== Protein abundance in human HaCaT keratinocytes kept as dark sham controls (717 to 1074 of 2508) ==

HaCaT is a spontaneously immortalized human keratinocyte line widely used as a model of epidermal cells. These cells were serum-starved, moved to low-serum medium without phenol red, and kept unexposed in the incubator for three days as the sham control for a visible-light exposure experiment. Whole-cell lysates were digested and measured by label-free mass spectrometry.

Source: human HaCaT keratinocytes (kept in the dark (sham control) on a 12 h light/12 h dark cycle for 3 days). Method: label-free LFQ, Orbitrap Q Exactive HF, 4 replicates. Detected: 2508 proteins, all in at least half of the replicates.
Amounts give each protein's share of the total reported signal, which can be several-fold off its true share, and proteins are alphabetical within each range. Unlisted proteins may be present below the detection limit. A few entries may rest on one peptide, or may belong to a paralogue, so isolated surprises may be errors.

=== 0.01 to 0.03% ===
ABCE1 (ATP-binding cassette sub-family E member 1); ABRACL (Costars family protein ABRACL); ACAD9 (Complex I assembly factor ACAD9, mitochondrial); ACOT7 (Cytosolic acyl coenzyme A thioester hydrolase); ACOT9 (Acyl-coenzyme A thioesterase 9, mitochondrial); ACP1 (Low molecular weight phosphotyrosine protein phosphatase); ACSL3 (Fatty acid CoA ligase Acsl3); ACTG1 (Actin gamma 1); ACTR1A/ACTR1B (Alpha-centractin); ADAR (Double-stranded RNA-specific adenosine deaminase); AFAP1L2 (Actin filament-associated protein 1-like 2); AHSA1 (Activator of 90 kDa heat shock protein ATPase homolog 1); ALDH18A1 (Delta-1-pyrroline-5-carboxylate synthase); ALDH3A2 (Aldehyde dehydrogenase family 3 member A2).
AP2A1 (AP-2 complex subunit alpha-1); AP2M1 (AP-2 complex subunit mu); API5 (Apoptosis inhibitor 5); APRT (Adenine phosphoribosyltransferase); ARF4 (ADP-ribosylation factor 4); ARHGDIB (Rho GDP-dissociation inhibitor 2); ARPC3 (Actin-related protein 2/3 complex subunit 3); ARPC4 (Actin-related protein 2/3 complex subunit 4); ARPC5 (Actin-related protein 2/3 complex subunit 5); ARPC5L (Actin-related protein 2/3 complex subunit 5-like protein); ATP2A2 (Sarcoplasmic/endoplasmic reticulum calcium ATPase 2); ATP5F1EP2/ATP5F1E (ATP synthase subunit epsilon-like protein, mitochondrial); ATP5PB (ATP synthase peripheral stalk subunit b, mitochondrial); ATP5PD (ATP synthase peripheral stalk subunit d, mitochondrial).
ATP6V1A (V-type proton ATPase catalytic subunit A); ATP6V1B2 (V-type proton ATPase subunit B, brain isoform); ATXN2L (Ataxin-2-like protein); B2M (Beta-2-microglobulin); BAG3 (BAG family molecular chaperone regulator 3); BCAP31 (B-cell receptor-associated protein 31); BLVRA (Biliverdin reductase A); BOLA2 (BolA-like protein 2); BPNT1 (3'(2'),5'-bisphosphate nucleotidase 1); BZW1 (eIF5-mimic protein 2); C1QBP (Complement component 1 Q subcomponent-binding protein, mitochondrial); CACYBP (Calcyclin-binding protein); CAD (Multifunctional protein CAD); CALU (Calumenin).
CAPRIN1 (Caprin-1); CARS1 (Cysteine--tRNA ligase, cytoplasmic); CBX3 (Chromobox protein homolog 3); CCAR1 (Cell division cycle and apoptosis regulator protein 1); CD44 (CD44 antigen); CDC5L (Cell division cycle 5-like protein); CDV3 (Protein CDV3 homolog); CELF1 (CUGBP Elav-like family member 1); CHCHD3 (MICOS complex subunit MIC19); CHD4 (Chromodomain-helicase-DNA-binding protein 4); CHMP4B (Charged multivesicular body protein 4b); CIAPIN1 (Anamorsin); CKAP4 (Cytoskeleton-associated protein 4); CLIC4 (Chloride intracellular channel protein 4).
CLIP1 (CAP-Gly domain-containing linker protein 1); CMPK1 (UMP-CMP kinase); CNN2 (Calponin-2); COASY (Bifunctional coenzyme A synthase); COL17A1 (Collagen alpha-1(XVII) chain); COPB1 (Coatomer subunit beta); COPE (Coatomer subunit epsilon); COX2 (Cytochrome c oxidase subunit 2); COX4I1 (Cytochrome c oxidase subunit 4 isoform 1, mitochondrial); COX6B1 (Cytochrome c oxidase subunit 6B1); CPSF6 (Cleavage and polyadenylation specificity factor subunit 6); CPSF7 (Cleavage and polyadenylation specificity factor subunit 7); CPT1A (Carnitine O-palmitoyltransferase 1, liver isoform); CRIP2 (Cysteine-rich protein 2).
CRYBG1 (Beta/gamma crystallin domain-containing protein 1); CRYZ (Quinone oxidoreductase); CSDE1 (Cold shock domain-containing protein E1); CYFIP1/CYFIP2 (Cytoplasmic FMR1-interacting protein 1); DARS2 (Aspartate--tRNA ligase, mitochondrial); DAZAP1 (DAZ-associated protein 1); DCTN1 (Dynactin subunit 1); DCTN2 (Dynactin subunit 2); DDX19A (ATP-dependent RNA helicase DDX19A); DDX21 (Nucleolar RNA helicase 2); DDX39A (ATP-dependent RNA helicase DDX39A); DDX46 (Probable ATP-dependent RNA helicase DDX46); DHCR24 (Delta(24)-sterol reductase); DLAT (Acetyltransferase component of pyruvate dehydrogenase complex).
DNAJA2 (DnaJ homolog subfamily A member 2); DNM2 (Dynamin-2); DPY30 (Protein dpy-30 homolog); DSG3 (Desmoglein-3); DTYMK (Thymidylate kinase); DYNC1LI2 (Cytoplasmic dynein 1 light intermediate chain 2); EBNA1BP2 (Probable rRNA-processing protein EBP2); ECH1 (Delta(3,5)-Delta(2,4)-dienoyl-CoA isomerase, mitochondrial); ECI1 (Enoyl-CoA delta isomerase 1, mitochondrial); ECPAS (Proteasome adapter and scaffold protein ECM29); EEA1 (Early endosome antigen 1); EHD4 (EH domain-containing protein 4); EIF1/EIF1B (Eukaryotic translation initiation factor 1); EIF1AX/EIF1AY (Eukaryotic translation initiation factor 1A, X-chromosomal).
EIF2A (Eukaryotic translation initiation factor 2A); EIF3D (Eukaryotic translation initiation factor 3 subunit D); EIF3E (Eukaryotic translation initiation factor 3 subunit E); EIF4G2 (Eukaryotic translation initiation factor 4 gamma 2); EIF5B (Eukaryotic translation initiation factor 5B); ELOB (Elongin-B); EMD (Emerin); ERO1A (ERO1-like protein alpha); ERP29 (Endoplasmic reticulum resident protein 29); ESRP1 (Epithelial splicing regulatory protein 1); ETF1 (Eukaryotic peptide chain release factor subunit 1); ETHE1 (Persulfide dioxygenase ETHE1, mitochondrial); EVPL (Envoplakin); FAU (Ubiquitin-like FUBI-ribosomal protein eS30 fusion protein).
FERMT1 (Fermitin family homolog 1); FHL2 (Four and a half LIM domains protein 2); FKBP2 (Peptidyl-prolyl cis-trans isomerase FKBP2); FLII (Protein flightless-1 homolog); FLOT1 (Flotillin-1); FUS (RNA-binding protein FUS); FXR1 (RNA-binding protein FXR1); G3BP2 (Ras GTPase-activating protein-binding protein 2); GCLC (Glutamate--cysteine ligase catalytic subunit); GCN1 (Stalled ribosome sensor GCN1); GGCT (Gamma-glutamylcyclotransferase); GLUL (Glutamine synthetase); GPD2 (Glycerol-3-phosphate dehydrogenase, mitochondrial); GSS (Glutathione synthetase).
GSTK1 (Glutathione S-transferase kappa 1); GTF2F1 (General transcription factor IIF subunit 1); GTF2F2 (General transcription factor IIF subunit 2); H1-0 (Histone H1.0); HADH (Hydroxyacyl-coenzyme A dehydrogenase, mitochondrial); HARS1 (Histidine--tRNA ligase, cytoplasmic); HCFC1 (Host cell factor 1); HDAC1 (Histone deacetylase 1); HDLBP (Vigilin); HIBADH (3-hydroxyisobutyrate dehydrogenase, mitochondrial); HNRNPUL1 (Heterogeneous nuclear ribonucleoprotein U-like protein 1); HPRT1 (Hypoxanthine-guanine phosphoribosyltransferase); HSDL2 (Hydroxysteroid dehydrogenase-like protein 2); HTATIP2 (Protein HTATIP2).
IL18 (Interleukin-18); IPO7 (Importin-7); ITGA2 (Integrin alpha-2); ITGB1 (Integrin beta-1); ITPA (Inosine triphosphate pyrophosphatase); JPT2 (Jupiter microtubule associated homolog 2); KPNA4 (Importin subunit alpha-3); KPNA6 (Importin subunit alpha-7); LAMA3 (Laminin subunit alpha-3); LAMC2 (Laminin subunit gamma-2); LAMP1 (Lysosome-associated membrane glycoprotein 1); LAP3 (Cytosol aminopeptidase); LIMS1 (LIM and senescent cell antigen-like-containing domain protein 1); LIN7C/LIN7A (Protein lin-7 homolog C).
LRRC59 (Leucine-rich repeat-containing protein 59); LRRFIP1 (Leucine-rich repeat flightless-interacting protein 1); LUC7L2 (Putative RNA-binding protein Luc7-like 2); MAGOHB (Protein mago nashi homolog 2); MAPK1 (Mitogen-activated protein kinase 1); MARS1 (Methionine--tRNA ligase, cytoplasmic); MAT2B (Methionine adenosyltransferase 2 subunit beta); MBNL1 (Muscleblind-like protein 1); MCM2 (DNA replication licensing factor MCM2); MCM3 (DNA replication licensing factor MCM3); MCM4 (DNA replication licensing factor MCM4); MCM5 (DNA replication licensing factor MCM5); MCM6 (DNA replication licensing factor MCM6); MCM7 (DNA replication licensing factor MCM7).
MCTS1 (Malignant T-cell-amplified sequence 1); METAP2 (Methionine aminopeptidase 2); MIX23 (Protein MIX23); MVD (Diphosphomevalonate decarboxylase); MYBBP1A (Myb-binding protein 1A); MYLK (Myosin light chain kinase, smooth muscle); NAA15 (N-alpha-acetyltransferase 15, NatA auxiliary subunit); NAP1L1 (Nucleosome assembly protein 1-like 1); NDRG1 (Protein NDRG1); NDUFA8 (NADH dehydrogenase [ubiquinone] 1 alpha subcomplex subunit 8); NIBAN1 (Protein Niban 1); NIPSNAP1 (Protein NipSnap homolog 1); NME1 (Nucleoside diphosphate kinase A); NMT1 (Glycylpeptide N-tetradecanoyltransferase 1).
NOP10 (H/ACA ribonucleoprotein complex subunit 3); NOP2 (28S rRNA (cytosine(4447)-C(5))-methyltransferase); NOP56 (Nucleolar protein 56); NOP58 (Nucleolar protein 58); NPC2 (NPC intracellular cholesterol transporter 2); NSUN2 (RNA cytosine C(5)-methyltransferase NSUN2); NUCB1 (Nucleobindin-1); NUDT21 (Cleavage and polyadenylation specificity factor subunit 5); NUDT5 (ADP-sugar pyrophosphatase); NUP153 (Nuclear pore complex protein Nup153); NUP205 (Nuclear pore complex protein Nup205); NUP214 (Nuclear pore complex protein Nup214); NUP93 (Nuclear pore complex protein Nup93); OSTF1 (Osteoclast-stimulating factor 1).
PAFAH1B3 (Platelet-activating factor acetylhydrolase IB subunit alpha1); PCMT1 (Protein-L-isoaspartate(D-aspartate) O-methyltransferase); PCNA (Proliferating cell nuclear antigen); PDAP1 (28 kDa heat- and acid-stable phosphoprotein); PDCD4 (Programmed cell death protein 4); PDHA1 (Pyruvate dehydrogenase E1 component subunit alpha, somatic form, mitochondrial); PDXK (Pyridoxal kinase); PFAS (Phosphoribosylformylglycinamidine synthase); PFDN2 (Prefoldin subunit 2); PFDN5 (Prefoldin subunit 5); PFDN6 (Prefoldin subunit 6); PFKL (ATP-dependent 6-phosphofructokinase, liver type); PFKM (ATP-dependent 6-phosphofructokinase, muscle type); PGAM5 (Serine/threonine-protein phosphatase PGAM5, mitochondrial).
PGLS (6-phosphogluconolactonase); PITPNB (Phosphatidylinositol transfer protein beta isoform); PKM2 (Pyruvate kinase); PKP2 (Plakophilin-2); PMPCB (Mitochondrial-processing peptidase subunit beta); PNN (Pinin); PPIF (Peptidyl-prolyl cis-trans isomerase F, mitochondrial); PPIH (Peptidyl-prolyl cis-trans isomerase H); PPM1B (Protein phosphatase 1B); PPP1CA (Serine/threonine-protein phosphatase PP1-alpha catalytic subunit); PPP1R12A (Protein phosphatase 1 regulatory subunit 12A); PPP1R13L (RelA-associated inhibitor); PPP3CA (Protein phosphatase 3 catalytic subunit alpha); PRDX4 (Peroxiredoxin-4).
PRMT5 (Protein arginine N-methyltransferase 5); PRPS1 (Ribose-phosphate pyrophosphokinase 1); PRRC2C (Protein PRRC2C); PSMB7 (Proteasome subunit beta type-7); PSMC1 (26S proteasome regulatory subunit 4); PSMD12 (26S proteasome non-ATPase regulatory subunit 12); PSMD13 (26S proteasome non-ATPase regulatory subunit 13); PSMD6 (26S proteasome non-ATPase regulatory subunit 6); PTBP3 (Polypyrimidine tract-binding protein 3); PURA (Transcriptional activator protein Pur-alpha); PXN (Paxillin); QARS1 (Glutamine--tRNA ligase); RAB11B (Ras-related protein Rab-11B); RAB14 (Ras-related protein Rab-14).
RAB5C (Ras-related protein Rab-5C); RAB6A/RAB6B (Ras-related protein Rab-6A); RAB7A (Ras-related protein Rab-7a); RAD50 (DNA repair protein RAD50); RCC1 (Regulator of chromosome condensation); RCN1 (Reticulocalbin-1); RDX (Radixin); RECQL (ATP-dependent DNA helicase Q1); RHOC (Rho-related GTP-binding protein RhoC); RNPS1 (RNA-binding protein with serine-rich domain 1); RO60 (RNA-binding protein RO60); RPA1 (Replication protein A 70 kDa DNA-binding subunit); RPL37 (Large ribosomal subunit protein eL37); RPS29 (Small ribosomal subunit protein uS14).
RPS6KA1 (Ribosomal protein S6 kinase alpha-1); RRP12 (RRP12-like protein); RRS1 (Ribosome biogenesis regulatory protein homolog); RTN4 (Reticulon-4); RTRAF (RNA transcription, translation and transport factor protein); SAFB2 (Scaffold attachment factor B2); SAP18 (Histone deacetylase complex subunit SAP18); SARNP (SAP domain-containing ribonucleoprotein); SBDS (Ribosome maturation protein SBDS); SCFD1 (Sec1 family domain-containing protein 1); SEC13 (Protein SEC13 homolog); SEC24C (Protein transport protein Sec24C); SF1 (Splicing factor 1); SFXN1 (Sideroflexin-1).
SH3GL1 (Endophilin-A2); SH3GLB2 (Endophilin-B2); SLC25A1 (Tricarboxylate transport protein, mitochondrial); SLC25A11 (Mitochondrial 2-oxoglutarate/malate carrier protein); SLC25A6 (ADP/ATP translocase 3); SLFN5 (Schlafen family member 5); SLIRP (SRA stem-loop-interacting RNA-binding protein, mitochondrial); SLK (STE20-like serine/threonine-protein kinase); SLTM (SAFB-like transcription modulator); SMARCC2 (SWI/SNF complex subunit SMARCC2); SMC1A (Structural maintenance of chromosomes protein 1A); SMC3 (Structural maintenance of chromosomes protein 3); SMS (Spermine synthase); SNRNP40 (U5 small nuclear ribonucleoprotein 40 kDa protein).
SNRPA1 (U2 small nuclear ribonucleoprotein A'); SNRPC (U1 small nuclear ribonucleoprotein C); SNW1 (SNW domain-containing protein 1); SNX1 (Sorting nexin-1); SNX12 (Sorting nexin-12); SQOR (Sulfide:quinone oxidoreductase, mitochondrial); SRP72 (Signal recognition particle subunit SRP72); STK24 (Serine/threonine-protein kinase 24); STOML2 (Stomatin-like protein 2, mitochondrial); SUCLA2 (Succinate--CoA ligase [ADP-forming] subunit beta, mitochondrial); SUGT1 (Protein SGT1 homolog); SUMF2 (Inactive C-alpha-formylglycine-generating enzyme 2); SUMO1 (Small ubiquitin-related modifier 1); SURF6 (Surfeit locus protein 6).
SWAP70 (Switch-associated protein 70); TBCA (Tubulin-specific chaperone A); TBL1XR1 (F-box-like/WD repeat-containing protein TBL1XR1); TCEA1 (Transcription elongation factor A protein 1); TMED10 (Transmembrane emp24 domain-containing protein 10); TMPO (Lamina-associated polypeptide 2, isoform alpha); TNPO1 (Transportin-1); TP53 (Cellular tumor antigen p53); TPM1 (Tropomyosin alpha-1 chain); TPP2 (Tripeptidyl-peptidase 2); TRIP6 (Thyroid receptor-interacting protein 6); TSN (Translin); TSPO (Translocator protein); TTLL12 (Tubulin--tyrosine ligase-like protein 12).
TUBB3 (Tubulin beta-3 chain); TXNDC5 (Thioredoxin domain-containing protein 5); U2SURP (U2 snRNP-associated SURP motif-containing protein); UBAP2L (Ubiquitin-associated protein 2-like); UGDH (UDP-glucose 6-dehydrogenase); UGP2 (UTP--glucose-1-phosphate uridylyltransferase); UMPS (Uridine 5'-monophosphate synthase); USP14 (Ubiquitin carboxyl-terminal hydrolase 14); USP7 (Ubiquitin carboxyl-terminal hydrolase 7); VAPB (Vesicle-associated membrane protein-associated protein B/C); WDR18 (WD repeat-containing protein 18); XRN2 (5'-3' exoribonuclease 2); YBX3 (Y-box-binding protein 3); YTHDF3 (YTH domain-containing family protein 3).
ZNF207 (BUB3-interacting and GLEBS motif-containing protein ZNF207).

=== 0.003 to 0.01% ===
ABI1 (Abl interactor 1); ACOT1/ACOT2 (Acyl-coenzyme A thioesterase 1); ACTL6A (Actin-like protein 6A); ADRM1 (Proteasomal ubiquitin receptor ADRM1); ALDH2 (Aldehyde dehydrogenase, mitochondrial); ALDOC (Fructose-bisphosphate aldolase C); BLVRB (Flavin reductase (NADPH)); BZW2 (eIF5-mimic protein 1); CIRBP (Cold-inducible RNA-binding protein); COX7A2 (Cytochrome c oxidase subunit 7A2, mitochondrial); CPNE1 (Copine-1); DCXR (L-xylulose reductase); DDAH1 (N(G),N(G)-dimethylarginine dimethylaminohydrolase 1); EDC4 (Enhancer of mRNA-decapping protein 4); EIF3K (Eukaryotic translation initiation factor 3 subunit K); GNB2/GNB4 (Guanine nucleotide-binding protein G(I)/G(S)/G(T) subunit beta-2); IDH3G (Isocitrate dehydrogenase [NAD] subunit gamma, mitochondrial); MTAP (S-methyl-5'-thioadenosine phosphorylase); NAXE (NAD(P)H-hydrate epimerase).
NUP98 (Nuclear pore complex protein Nup98-Nup96); OXSR1 (Serine/threonine-protein kinase OSR1); PDLIM5 (PDZ and LIM domain protein 5); PHF5A (PHD finger-like domain-containing protein 5A); PPP1R2B/PPP1R2 (Protein phosphatase inhibitor 2 family member B); PSMD14 (26S proteasome non-ATPase regulatory subunit 14); RBM25 (RNA-binding protein 25); RPL38 (Large ribosomal subunit protein eL38); SRSF11 (Serine/arginine-rich splicing factor 11); SRSF5 (Serine/arginine-rich splicing factor 5); TFAM (Transcription factor A, mitochondrial); TSFM (Elongation factor Ts, mitochondrial); UNC45A (Protein unc-45 homolog A); UQCRB (Cytochrome b-c1 complex subunit 7); VAT1 (Synaptic vesicle membrane protein VAT-1 homolog); YAP1 (Transcriptional coactivator YAP1).